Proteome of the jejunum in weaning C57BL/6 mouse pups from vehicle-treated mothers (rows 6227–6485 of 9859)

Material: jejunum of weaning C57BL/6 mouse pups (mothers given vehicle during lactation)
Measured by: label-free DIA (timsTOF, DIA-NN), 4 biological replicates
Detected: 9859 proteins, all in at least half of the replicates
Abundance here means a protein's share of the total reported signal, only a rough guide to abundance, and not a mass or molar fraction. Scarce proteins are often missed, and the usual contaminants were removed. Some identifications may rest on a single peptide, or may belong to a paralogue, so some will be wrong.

Usp18 (Ubl carboxyl-terminal hydrolase 18) [Q9WTV6]: 13 ppm; Gch1 (GTP cyclohydrolase 1) [Q05915]: 13 ppm; Wars2 (Tryptophan--tRNA ligase, mitochondrial) [Q9CYK1]: 13 ppm; Cars2 (Probable cysteine--tRNA ligase, mitochondrial) [Q8BYM8]: 13 ppm; Pias1 (E3 SUMO-protein ligase PIAS1) [O88907]: 13 ppm; Gja1 (Gap junction alpha-1 protein) [P23242]: 13 ppm; Champ1 (Chromosome alignment-maintaining phosphoprotein 1) [Q8K327]: 13 ppm; Slc25a40 (Mitochondrial glutathione transporter SLC25A40) [Q8BGP6]: 13 ppm; Nusap1 (Nucleolar and spindle-associated protein 1) [Q9ERH4]: 13 ppm; Dpagt1 (UDP-N-acetylglucosamine--dolichyl-phosphate N-acetylglucosaminephosphotransferase) [P42867]: 13 ppm; Mindy1 (Ubiquitin carboxyl-terminal hydrolase MINDY-1) [Q76LS9]: 13 ppm; Sec61a2 (Protein transport protein Sec61 subunit alpha isoform 2) [Q9JLR1]: 13 ppm; Scamp5 (Secretory carrier-associated membrane protein 5) [Q9JKD3]: 13 ppm; Cnot11 (CCR4-NOT transcription complex subunit 11) [Q9CWN7]: 13 ppm; Bcr (Breakpoint cluster region protein) [Q6PAJ1]: 13 ppm; Nudt8 (Mitochondrial coenzyme A diphosphatase NUDT8) [Q9CR24]: 13 ppm; Nsun5 (28S rRNA (cytosine-C(5))-methyltransferase) [Q8K4F6]: 13 ppm; Spart (Spartin) [Q8R1X6]: 13 ppm; Arsa (Arylsulfatase A) [P50428]: 13 ppm; Ccnl2 (Cyclin-L2) [Q9JJA7]: 12 ppm; Ormdl1 (ORM1-like protein 1) [Q921I0]: 12 ppm; Klrg2 (Killer cell lectin-like receptor subfamily G member 2) [Q3UM83]: 12 ppm, seen in 3 of 4; Junb (Transcription factor JunB) [P09450]: 12 ppm; Cd5l (CD5 antigen-like) [Q9QWK4]: 12 ppm; Frem2 (FRAS1-related extracellular matrix protein 2) [Q6NVD0]: 12 ppm; Rhbdf1 (Inactive rhomboid protein 1) [Q6PIX5]: 12 ppm, seen in 3 of 4.
Polg2 (DNA polymerase subunit gamma-2) [Q9QZM2]: 12 ppm; Fkbp1b (Peptidyl-prolyl cis-trans isomerase FKBP1B) [Q9Z2I2]: 12 ppm; Pcif1 (mRNA (2'-O-methyladenosine-N(6)-)-methyltransferase) [P59114]: 12 ppm; Stx2 (Syntaxin-2) [Q00262]: 12 ppm; Cradd (Death domain-containing protein CRADD) [O88843]: 12 ppm; Zcchc9 (Zinc finger CCHC domain-containing protein 9) [Q8R1J3]: 12 ppm; Sirt6 (NAD-dependent protein deacylase sirtuin-6) [P59941]: 12 ppm; Kif20b (Kinesin-like protein KIF20B) [Q80WE4]: 12 ppm; Etfbkmt (Electron transfer flavoprotein beta subunit lysine methyltransferase) [Q80ZM3]: 12 ppm; Cemip2 (Cell surface hyaluronidase) [Q5FWI3]: 12 ppm; Ccdc12 (Coiled-coil domain-containing protein 12) [Q8R344]: 12 ppm; Gsta3 (Glutathione S-transferase A3) [P30115]: 12 ppm, seen in 3 of 4; Tmem87b (Transmembrane protein 87B) [Q8BKU8]: 12 ppm; Sec61g (Protein transport protein Sec61 subunit gamma) [P60060]: 12 ppm; Itpkc (Inositol-trisphosphate 3-kinase C) [Q7TS72]: 12 ppm; Ugt2a2/Ugt2a1 (UDP-glucuronosyltransferase 2A2) [Q6PDD0]: 12 ppm; Ccny (Cyclin-Y) [Q8BGU5]: 12 ppm; Mad2l1bp (MAD2L1-binding protein) [Q9DCX1]: 12 ppm; Fam107b (Protein FAM107B) [Q3TGF2]: 12 ppm; Nrm (Nurim) [Q8VC65]: 12 ppm; Pphln1 (Periphilin-1) [Q8K2H1]: 12 ppm; Kdm1b (Lysine-specific histone demethylase 1B) [Q8CIG3]: 12 ppm; Mlh1 (DNA mismatch repair protein Mlh1) [Q9JK91]: 12 ppm; Smc5 (Structural maintenance of chromosomes protein 5) [Q8CG46]: 12 ppm; Cnnm3 (Metal transporter CNNM3) [Q32NY4]: 12 ppm; Dennd6a (Protein DENND6A) [Q8BH65]: 12 ppm.
Krtcap2 (Dolichyl-diphosphooligosaccharide--protein glycosyltransferase subunit KCP2) [Q5RL79]: 12 ppm; Ercc3 (General transcription and DNA repair factor IIH helicase/translocase subunit XPB) [P49135]: 12 ppm; Borcs6 (BLOC-1-related complex subunit 6) [Q9D6W8]: 12 ppm; Osbpl6 (Oxysterol-binding protein-related protein 6) [Q8BXR9]: 12 ppm; Zhx2 (Zinc fingers and homeoboxes protein 2) [Q8C0C0]: 12 ppm; Skil (Ski-like protein) [Q60665]: 12 ppm; Fbxo28 (F-box only protein 28) [Q8BIG4]: 12 ppm; Zbtb14 (Zinc finger and BTB domain-containing protein 14) [Q08376]: 12 ppm; Fam78a (Protein FAM78A) [Q8C552]: 12 ppm, seen in 3 of 4; Myct1 (Myc target protein 1) [Q8R411]: 12 ppm; Afm (Afamin) [O89020]: 12 ppm; Clcn3 (H(+)/Cl(-) exchange transporter 3) [P51791]: 12 ppm; Snap47 (Synaptosomal-associated protein 47) [Q8R570]: 12 ppm; Bscl2 (Seipin) [Q9Z2E9]: 12 ppm; Pag1 (Phosphoprotein associated with glycosphingolipid-enriched microdomains 1) [Q3U1F9]: 12 ppm; Ptpn4 (Tyrosine-protein phosphatase non-receptor type 4) [Q9WU22]: 12 ppm; Ptk6 (Protein-tyrosine kinase 6) [Q64434]: 12 ppm; Abhd17b (Alpha/beta hydrolase domain-containing protein 17B) [Q7M759]: 12 ppm, seen in 3 of 4; Fam83b (Protein FAM83B) [Q0VBM2]: 12 ppm; Phf14 (PHD finger protein 14) [Q9D4H9]: 12 ppm; Commd4 (COMM domain-containing protein 4) [Q9CQ02]: 12 ppm; Tut1 (Speckle targeted PIP5K1A-regulated poly(A) polymerase) [Q8R3F9]: 12 ppm; Hps5 (BLOC-2 complex member HPS5) [P59438]: 12 ppm; Tdrd3 (Tudor domain-containing protein 3) [Q91W18]: 12 ppm; C5ar1 (C5a anaphylatoxin chemotactic receptor 1) [P30993]: 12 ppm; Rnf13 (E3 ubiquitin-protein ligase RNF13) [O54965]: 12 ppm.
Ddr1 (Epithelial discoidin domain-containing receptor 1) [Q03146]: 12 ppm; Ankrd44 (Serine/threonine-protein phosphatase 6 regulatory ankyrin repeat subunit B) [B2RXR6]: 12 ppm; Hmga2 (High mobility group protein HMGI-C) [P52927]: 12 ppm; Atp11b (Phospholipid-transporting ATPase IF) [Q6DFW5]: 12 ppm; Slc8a1 (Sodium/calcium exchanger 1) [P70414]: 12 ppm; Zc2hc1c (Zinc finger C2HC domain-containing protein 1C) [Q8CCG1]: 12 ppm, seen in 3 of 4; Snx14 (Sorting nexin-14) [Q8BHY8]: 12 ppm; Sin3b (Paired amphipathic helix protein Sin3b) [Q62141]: 12 ppm; Dck (Deoxycytidine kinase) [P43346]: 12 ppm; Adgra2 (Adhesion G protein-coupled receptor A2) [Q91ZV8]: 12 ppm; Slc25a25 (Mitochondrial adenyl nucleotide antiporter SLC25A25) [A2ASZ8]: 12 ppm; Ankrd49 (Ankyrin repeat domain-containing protein 49) [Q8VE42]: 12 ppm; Mpnd (MPN domain-containing protein) [Q3TV65]: 12 ppm; Zmym2 (Zinc finger MYM-type protein 2) [Q9CU65]: 12 ppm; Brd9 (Bromodomain-containing protein 9) [Q3UQU0]: 12 ppm; Rbpj (Recombining binding protein suppressor of hairless) [P31266]: 12 ppm; Mmp2 (72 kDa type IV collagenase) [P33434]: 12 ppm; Ppp2r5b (Serine/threonine-protein phosphatase 2A 56 kDa regulatory subunit beta isoform) [Q6PD28]: 12 ppm; Vangl1 (Vang-like protein 1) [Q80Z96]: 12 ppm; Slc7a8 (Large neutral amino acids transporter small subunit 2) [Q9QXW9]: 12 ppm; Ube2b (Ubiquitin-conjugating enzyme E2 B) [P63147]: 12 ppm; Rere (Arginine-glutamic acid dipeptide repeats protein) [Q80TZ9]: 12 ppm; Nfkbia (NF-kappa-B inhibitor alpha) [Q9Z1E3]: 12 ppm; Gins2 (DNA replication complex GINS protein PSF2) [Q9D600]: 12 ppm; F13a1 (Coagulation factor XIII A chain) [Q8BH61]: 12 ppm; Arhgap10 (Rho GTPase-activating protein 10) [Q6Y5D8]: 12 ppm.
Rprd1a (Regulation of nuclear pre-mRNA domain-containing protein 1A) [Q8VDS4]: 12 ppm; Mid1 (E3 ubiquitin-protein ligase Midline-1) [O70583]: 12 ppm; C1d (Nuclear nucleic acid-binding protein C1D) [O35473]: 12 ppm; Map3k4 (Mitogen-activated protein kinase kinase kinase 4) [O08648]: 12 ppm; Gstm4 (Glutathione S-transferase Mu 4) [Q8R5I6]: 12 ppm; Aatf (Protein AATF) [Q9JKX4]: 12 ppm; Psmg3 (Proteasome assembly chaperone 3) [Q9CZH3]: 12 ppm; Wdr6 (tRNA (34-2'-O)-methyltransferase regulator WDR6) [Q99ME2]: 12 ppm; Vsir (V-type immunoglobulin domain-containing suppressor of T-cell activation) [Q9D659]: 12 ppm, seen in 3 of 4; Q3TQI7 (Splicing factor C9orf78 homolog): 12 ppm; B3GNT2 (N-acetyllactosaminide beta-1,3-N-acetylglucosaminyltransferase 2) [Q9Z222]: 12 ppm; Wdr45b (WD repeat domain phosphoinositide-interacting protein 3) [Q9CR39]: 12 ppm; Plxna4 (Plexin-A4) [Q80UG2]: 12 ppm; Tp53bp2 (Apoptosis-stimulating of p53 protein 2) [Q8CG79]: 12 ppm; Ercc6l (DNA excision repair protein ERCC-6-like) [Q8BHK9]: 12 ppm; Parl (Presenilin-associated rhomboid-like protein, mitochondrial) [Q5XJY4]: 12 ppm; Cav2 (Caveolin-2) [Q9WVC3]: 12 ppm; Atp1a3 (Sodium/potassium-transporting ATPase subunit alpha-3) [Q6PIC6]: 12 ppm; Snx15 (Sorting nexin-15) [Q91WE1]: 12 ppm; Loxl2 (Lysyl oxidase homolog 2) [P58022]: 12 ppm; Wdr45 (WD repeat domain phosphoinositide-interacting protein 4) [Q91VM3]: 12 ppm; Aurkaip1 (Small ribosomal subunit protein mS38) [Q9DCJ7]: 12 ppm; Nol8 (Nucleolar protein 8) [Q3UHX0]: 12 ppm; Lrrc8d (Volume-regulated anion channel subunit LRRC8D) [Q8BGR2]: 12 ppm; Taf7 (Transcription initiation factor TFIID subunit 7) [Q9R1C0]: 12 ppm; Gpatch11 (G patch domain-containing protein 11) [Q3UFS4]: 12 ppm.
Alg1 (Chitobiosyldiphosphodolichol beta-mannosyltransferase) [Q921Q3]: 12 ppm; Dynlt3 (Dynein light chain Tctex-type 3) [P56387]: 12 ppm; Usp40 (Ubiquitin carboxyl-terminal hydrolase 40) [Q8BWR4]: 12 ppm; Lyrm7 (Complex III assembly factor LYRM7) [Q9DA03]: 12 ppm; Ccser1 (Serine-rich coiled-coil domain-containing protein 1) [Q8C0C4]: 12 ppm, seen in 3 of 4; Tnk1 (Non-receptor tyrosine-protein kinase TNK1) [Q99ML2]: 12 ppm; Dph5 (Diphthine methyl ester synthase) [Q9CWQ0]: 12 ppm; Slc22a1 (Solute carrier family 22 member 1) [O08966]: 12 ppm; Gla (Alpha-galactosidase A) [P51569]: 12 ppm; Wiz (Protein Wiz) [O88286]: 12 ppm; Taf4 (TATA-box binding protein associated factor 4) [E9QAP7]: 12 ppm; Cmc4 (Cx9C motif-containing protein 4) [Q61908]: 12 ppm; Chm (Rab proteins geranylgeranyltransferase component A 1) [Q9QXG2]: 12 ppm; Ezh2 (Histone-lysine N-methyltransferase EZH2) [Q61188]: 12 ppm; Larp1b (La ribonucleoprotein 1B) [F6U5V1]: 12 ppm; Hmgcr (3-hydroxy-3-methylglutaryl-coenzyme A reductase) [Q01237]: 12 ppm; Znf511 (Zinc finger protein 511) [Q6P0X2]: 12 ppm; Abcc9 (ATP-binding cassette sub-family C member 9) [P70170]: 12 ppm; Col4a4 (Collagen alpha-4(IV) chain) [Q9QZR9]: 12 ppm, seen in 3 of 4; Serpind1 (Heparin cofactor 2) [P49182]: 12 ppm; Pigg (Phosphatidylinositol glycan anchor biosynthesis, class G) [D3Z3Y1]: 12 ppm; Hsd17b2 (Estradiol 17-beta-dehydrogenase 2) [P51658]: 12 ppm; Pnisr (Arginine/serine-rich protein PNISR) [A2AJT4]: 12 ppm; Med29 (Mediator of RNA polymerase II transcription subunit 29) [Q9DB91]: 12 ppm; Prcc (Papillary Renal Cell carcinoma (Translocation-associated)) [Q9EQC8]: 12 ppm; Chac2 (Putative glutathione-specific gamma-glutamylcyclotransferase 2) [Q9CQG1]: 12 ppm.
Znf800 (Zinc finger protein 800) [Q0VEE6]: 12 ppm; Actr5 (Actin-related protein 5) [Q80US4]: 12 ppm; Rbm19 (Probable RNA-binding protein 19) [Q8R3C6]: 12 ppm; Kcnj5 (G protein-activated inward rectifier potassium channel 4) [P48545]: 12 ppm, seen in 3 of 4; Tada1 (Transcriptional adapter 1) [Q99LM9]: 12 ppm; Tor1b (Torsin-1B) [Q9ER41]: 12 ppm; Tmub1 (Transmembrane and ubiquitin-like domain-containing protein 1) [Q9JMG3]: 12 ppm; Rex1bd (Required for excision 1-B domain-containing protein) [Q9CYZ6]: 12 ppm; Cbll1 (E3 ubiquitin-protein ligase Hakai) [Q9JIY2]: 12 ppm; Map4k5 (Mitogen-activated protein kinase kinase kinase kinase 5) [Q8BPM2]: 12 ppm; Stk16 (Serine/threonine-protein kinase 16) [O88697]: 12 ppm; Prnp (Major prion protein) [P04925]: 12 ppm; Ifitm2 (Interferon-induced transmembrane protein 2) [Q99J93]: 12 ppm; Rcor3 (REST corepressor 3) [Q6PGA0]: 12 ppm; Kri1 (Protein KRI1 homolog) [Q8VDQ9]: 12 ppm; Ell (RNA polymerase II elongation factor ELL) [O08856]: 12 ppm; Col5a2 (Collagen alpha-2(V) chain) [Q3U962]: 12 ppm; Herpud2 (Homocysteine-responsive endoplasmic reticulum-resident ubiquitin-like domain member 2 protein) [Q9JJC9]: 12 ppm; Hectd4 (HECT domain E3 ubiquitin protein ligase 4) [E9Q2E4]: 12 ppm; Sik3 (Serine/threonine-protein kinase SIK3) [Q6P4S6]: 12 ppm; Cyb5r4 (Cytochrome b5 reductase 4) [Q3TDX8]: 12 ppm; Nefl (Neurofilament light polypeptide) [P08551]: 12 ppm; Tmem263 (Transmembrane protein 263) [Q9DAM7]: 12 ppm; Akr1b10 (aldose reductase) [G5E895]: 12 ppm; Tysnd1 (Peroxisomal leader peptide-processing protease) [Q9DBA6]: 12 ppm; Slc30a6 (Zinc transporter 6) [Q8BJM5]: 12 ppm.
Rnf31 (E3 ubiquitin-protein ligase RNF31) [Q924T7]: 12 ppm; Gramd1b (Protein Aster-B) [Q80TI0]: 12 ppm; Smg5 (Nonsense-mediated mRNA decay factor SMG5) [Q6ZPY2]: 12 ppm; Mmp14 (Matrix metalloproteinase-14) [P53690]: 12 ppm; Swi5 (DNA repair protein SWI5 homolog) [Q8K3D3]: 12 ppm; Sos1 (Son of sevenless homolog 1) [Q62245]: 12 ppm; Znf148 (Zinc finger protein 148) [Q61624]: 12 ppm; Hps6 (BLOC-2 complex member HPS6) [Q8BLY7]: 12 ppm; Senp3 (Sentrin-specific protease 3) [Q9EP97]: 12 ppm; Fcgr1 (High affinity immunoglobulin gamma Fc receptor I) [P26151]: 12 ppm; Traf2 (TNF receptor-associated factor 2) [P39429]: 12 ppm; Fbln2 (Fibulin-2) [P37889]: 12 ppm; Alg12 (Dol-P-Man:Man(7)GlcNAc(2)-PP-Dol alpha-1,6-mannosyltransferase) [Q8VDB2]: 12 ppm; Rb1 (Retinoblastoma-associated protein) [P13405]: 12 ppm; Unc119 (Protein unc-119 homolog A) [Q9Z2R6]: 12 ppm, seen in 3 of 4; Med25 (Mediator of RNA polymerase II transcription subunit 25) [Q8VCB2]: 12 ppm; B4galt5 (Beta-1,4-galactosyltransferase 5) [Q9JMK0]: 12 ppm; Lipt2 (Octanoyl-[acyl-carrier-protein]:protein N-octanoyltransferase LIPT2, mitochondrial) [Q9D009]: 12 ppm; Hs2st1 (Heparan sulfate 2-O-sulfotransferase 1) [Q8R3H7]: 12 ppm; Slc31a1 (High affinity copper uptake protein 1) [Q8K211]: 12 ppm; Tbpl2 (TATA box-binding protein-like 2) [Q6SJ95]: 12 ppm; Znhit3 (Zinc finger HIT domain-containing protein 3) [Q9CQK1]: 12 ppm; Kank3 (KN motif and ankyrin repeat domain-containing protein 3) [Q9Z1P7]: 12 ppm; Dennd3 (DENN domain-containing protein 3) [A2RT67]: 12 ppm; Cyth3 (Cytohesin-3) [O08967]: 12 ppm; Lcp2 (Lymphocyte cytosolic protein 2) [Q60787]: 12 ppm.
Zkscan1 (Zinc finger protein with KRAB and SCAN domains 1) [Q8BGS3]: 12 ppm; Nrp2 (Neuropilin-2) [O35375]: 12 ppm; Foxf1 (Forkhead box protein F1) [Q61080]: 12 ppm, seen in 3 of 4; Irak2 (Interleukin-1 receptor-associated kinase-like 2) [Q8CFA1]: 12 ppm; Cebpb (CCAAT/enhancer-binding protein beta) [P28033]: 12 ppm; Krtcap3 (Keratinocyte-associated protein 3) [Q8K177]: 12 ppm; Daam2 (Disheveled-associated activator of morphogenesis 2) [Q80U19]: 12 ppm; Col4a5 [Q63ZW6]: 12 ppm; Smg6 (Telomerase-binding protein EST1A) [P61406]: 12 ppm; Scg3 (Secretogranin-3) [P47867]: 12 ppm; Aox2 (Aldehyde oxidase 2) [Q5SGK3]: 12 ppm, seen in 2 of 4; Crls1 (Cardiolipin synthase (CMP-forming)) [Q80ZM8]: 12 ppm; Tob1 (Protein Tob1) [Q61471]: 12 ppm; Atp9b (Probable phospholipid-transporting ATPase IIB) [P98195]: 12 ppm; Tent5a (Terminal nucleotidyltransferase 5A) [D3Z5S8]: 12 ppm, seen in 3 of 4; Plch1 (1-phosphatidylinositol 4,5-bisphosphate phosphodiesterase eta-1) [Q4KWH5]: 12 ppm; Rap1gap2 (Rap1 GTPase-activating protein 2) [Q5SVL6]: 12 ppm; Pex13 (Peroxisomal membrane protein PEX13) [Q9D0K1]: 11 ppm; Nfkbib (NF-kappa-B inhibitor beta) [Q60778]: 11 ppm; Tmem230 (Transmembrane protein 230) [Q8CIB6]: 11 ppm, seen in 3 of 4; Arhgef38 (Rho guanine nucleotide exchange factor 38) [Q80VK6]: 11 ppm; Stk17b (Serine/threonine-protein kinase 17B) [Q8BG48]: 11 ppm; Mrgbp (MRG/MORF4L-binding protein) [Q9DAT2]: 11 ppm; Tefm (Transcription elongation factor, mitochondrial) [Q5SSK3]: 11 ppm; Rbm12b2 (RNA-binding protein 12B-B) [Q66JV4]: 11 ppm; Pard3b (Partitioning defective 3 homolog B) [Q9CSB4]: 11 ppm.
Nlrp9c (NACHT, LRR and PYD domains-containing protein 9C) [Q66X01]: 11 ppm; Slc16a10 (Monocarboxylate transporter 10) [Q3U9N9]: 11 ppm; Slain2 (SLAIN motif-containing protein 2) [Q8CI08]: 11 ppm; Cenpu (Centromere protein U) [Q8C4M7]: 11 ppm; Ankrd54 (Ankyrin repeat domain-containing protein 54) [Q91WK7]: 11 ppm; Egln1 (Egl nine homolog 1) [Q91YE3]: 11 ppm; Dhx57 (Putative ATP-dependent RNA helicase DHX57) [Q6P5D3]: 11 ppm; Phf10 (PHD finger protein 10) [Q9D8M7]: 11 ppm; Tor2a (Torsin-2A) [Q8R1J9]: 11 ppm; Xiap (E3 ubiquitin-protein ligase XIAP) [Q60989]: 11 ppm; Znf24 (Zinc finger protein 24) [Q91VN1]: 11 ppm; Zscan26 (Zinc finger and SCAN domain-containing protein 26) [Q5RJ54]: 11 ppm, seen in 3 of 4; Herc1 (HECT-type E3 ubiquitin transferase) [E9PZP8]: 11 ppm; Nt5dc3 (5'-nucleotidase domain-containing protein 3) [Q3UHB1]: 11 ppm; Tnfaip8 (Tumor necrosis factor alpha-induced protein 8) [Q921Z5]: 11 ppm; Sbspon (Somatomedin-B and thrombospondin type-1 domain-containing protein) [Q3UPR9]: 11 ppm; Mrtfb (Myocardin-related transcription factor B) [P59759]: 11 ppm; Iglv1 (Immunoglobulin lambda variable 1) [A0A075B663]: 11 ppm; Ncoa2 (Nuclear receptor coactivator 2) [Q61026]: 11 ppm; Tmcc3 (Transmembrane and coiled-coil domain protein 3) [Q8R310]: 11 ppm; Fgr (Tyrosine-protein kinase Fgr) [P14234]: 11 ppm; Capn7 (Calpain-7) [Q9R1S8]: 11 ppm; Tfeb (Transcription factor EB) [Q9R210]: 11 ppm; Herpud1 (Homocysteine-responsive endoplasmic reticulum-resident ubiquitin-like domain member 1 protein) [Q9JJK5]: 11 ppm; Unk (RING finger protein unkempt homolog) [Q8BL48]: 11 ppm.